**Mus musculus Foxj2, Forkhead box protein J2 [Q9ES18]**

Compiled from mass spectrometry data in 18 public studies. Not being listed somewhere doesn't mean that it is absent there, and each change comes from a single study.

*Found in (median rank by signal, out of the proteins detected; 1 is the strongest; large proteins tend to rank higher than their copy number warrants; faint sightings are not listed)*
CD4+ T cells | no. 3200 of 7500 (2 studies, 2700 to 3600)
Th2 cells | no. 3900 of 7100 (1 study)
kidney glomerulus | no. 4400 of 8800 (1 study)
retina | no. 3700 of 6100 (5 studies, 1500 to 4900)
kidney | no. 4100 of 6800 (1 study)
glomeruli | no. 6700 of 9700 (1 study)

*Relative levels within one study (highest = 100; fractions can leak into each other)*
paw skin 100

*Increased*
MYCi361 vs untreated, both activated [primary B cells from mouse lymph nodes]: 1.8x (n=3)
DSS colitis day 80 vs healthy [decellularized extracellular matrix of colon from mice]: 1.9x (n=5)
4 weeks vs 1 week of age [spleen of C57BL/6J mice]: 1.6x (n=10)

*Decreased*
LPS and IL-4 (24 h) vs naive [CD19+ B cells sorted from lymph nodes of adult C57BL/6 mice]: 1.8x (n=3)
anti-CD40 + IL-4 (40 h) vs naive [B cells purified from lymph nodes of adult C57BL/6 mice]: 2.8x (n=3)
anti-IgM + anti-CD40 (40 h) vs naive [B cells purified from lymph nodes of adult C57BL/6 mice]: 3.4x (n=3)
anti-IgM + anti-CD40 + IL-4 (40 h) vs naive [B cells purified from lymph nodes of adult C57BL/6 mice]: 4.5x (n=3)
anti-IgM + IL-4 (40 h) vs naive [B cells purified from lymph nodes of adult C57BL/6 mice]: 3.9x (n=3)
CD3/CD28 stimulation for 48 h vs not stimulated, Foxk1 knockout [CD8+ T cells from wild-type mice]: 1.9x (n=4)
IgE, IL-4 and IL-33 vs untreated [cultured primary mouse mast cells]: 1.9x (n=4)
postnatal day 5 vs day 2 [oocytes isolated from mouse ovaries]: quantified only in P2 (n=6)